**TGGT1_225260 – DNA-directed RNA polymerase II RPB1, Toxoplasma gondii [S7UWI2]**

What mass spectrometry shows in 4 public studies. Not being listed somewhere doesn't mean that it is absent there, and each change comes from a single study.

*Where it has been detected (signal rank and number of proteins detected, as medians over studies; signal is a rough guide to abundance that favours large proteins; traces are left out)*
• tachyzoites: #920 of 4800 (2 studies, 780 to 1100)
• cultured cells: #1300 of 2600 (1 study)

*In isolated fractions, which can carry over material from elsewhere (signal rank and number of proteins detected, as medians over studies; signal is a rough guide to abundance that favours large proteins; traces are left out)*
• tachyzoites, cytoskeleton: #200 of 980 (1 study)